Small molecules identified in human stool from a schizophrenia and aging study

Stool was collected from adults taking part in a study of schizophrenia and aging. It was analysed by untargeted liquid chromatography–tandem mass spectrometry in positive ion mode. Compounds were named by matching their fragment spectra to reference libraries, so each name is a putative annotation rather than a confirmed identity.

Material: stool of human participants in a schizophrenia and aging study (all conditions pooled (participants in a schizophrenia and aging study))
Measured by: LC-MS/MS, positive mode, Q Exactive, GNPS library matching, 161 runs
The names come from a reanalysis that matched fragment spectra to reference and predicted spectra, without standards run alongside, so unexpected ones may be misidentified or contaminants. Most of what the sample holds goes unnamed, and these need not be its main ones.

metabolite	runs seen in
Tetrahydroharman-3-carboxylic acid	86/161
Azelaic acid	60/161
Glutamic acid	58/161
Pantothenic acid	55/161
Cholic acid	52/161
Piperine	50/161
N,N'-Diacetylcadaverine	49/161
Lithocholic acid	42/161
Phenylacetylglutamine	40/161
Tyrosyl-proline	36/161
N1-Acetylspermidine	34/161
Trihydroxycholestanoic acid	25/161
12-Ketolithocholic acid	21/161
Adenosine	21/161
Methionine	21/161
Valylproline	21/161
Tyrosine	17/161
Glycocholic acid	16/161
N,N'-Diacetylputrescine	15/161
Gabapentin	12/161
Glycyl-phenylalanine	12/161
Trazodone	12/161
Famotidine	11/161
Valylphenylalanine	11/161
N-Acetylhistamine	9/161
Thr-Phe	9/161

Several bile acids appear, including primary cholic acid and glycocholic acid alongside the gut-bacterial products lithocholic and 12-ketolithocholic acid, as well as phenylacetylglutamine, a host–microbe co-metabolite. Acetylated polyamines (N1-acetylspermidine, diacetylputrescine, diacetylcadaverine) and short dipeptides also recur. Gabapentin, trazodone and famotidine most likely reflect participants' medications, and piperine reflects black pepper in the diet.